Title: Atp5mc2 (ATP synthase F(0) complex subunit C2, mitochondrial) in Mus musculus

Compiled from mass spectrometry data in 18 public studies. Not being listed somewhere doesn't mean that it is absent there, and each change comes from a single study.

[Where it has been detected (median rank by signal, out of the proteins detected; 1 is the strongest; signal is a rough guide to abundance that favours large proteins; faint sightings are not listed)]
  pancreatic cancer cells — #210 of 7100 (1 study)
  small intestine — #770 of 6900 (1 study)
  muscle stem cells — #790 of 6900 (1 study)
  nucleus pulposus — #1600 of 4300 (1 study)
  brown adipose tissue — #1900 of 5300 (2 studies, 930 to 2900)
  cancer-associated fibroblasts — #2800 of 5500 (1 study)
  lung — #4100 of 9100 (3 studies, 75 to 6000)
  blood progenitor cells — #5700 of 8300 (1 study)

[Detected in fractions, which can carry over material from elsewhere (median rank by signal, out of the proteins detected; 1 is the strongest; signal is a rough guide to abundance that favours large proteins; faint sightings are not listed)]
  cerebral cortex, synaptosomes — #240 of 8100 (1 study)
  brown adipose tissue, mitochondria — #780 of 4300 (1 study)
  cerebral cortex, cytosol — #1200 of 8200 (1 study)
  liver, nuclear extract — #1600 of 6500 (1 study)
  kidney, nuclear extract — #1700 of 7200 (1 study)
  bone marrow, membranes — #2200 of 8500 (1 study)

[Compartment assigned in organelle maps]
  mitochondrion — liver

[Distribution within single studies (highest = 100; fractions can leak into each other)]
  dorsal spinal cord 100, dorsal root ganglion 32

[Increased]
  membrane fraction of bone marrow cells from INR leukemic mice co-cultured with bone marrow endothelial cells | Compound 27 Elovl1 inhibitor (7 days) vs vehicle | 1.8× (n=3)
  subcutaneous white adipose tissue of male C57BL/6J mice | cold (5 °C) vs thermoneutral (30 °C), 3 weeks | 1.7× (n=5)

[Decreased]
  sciatic nerve of C57BL/6J mice | 14-week-old vs 4-week-old females | 2.1× (n=3)

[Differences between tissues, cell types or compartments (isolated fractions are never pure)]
  Mus musculus | dorsal spinal cord vs dorsal root ganglia | 3.2× higher (n=6)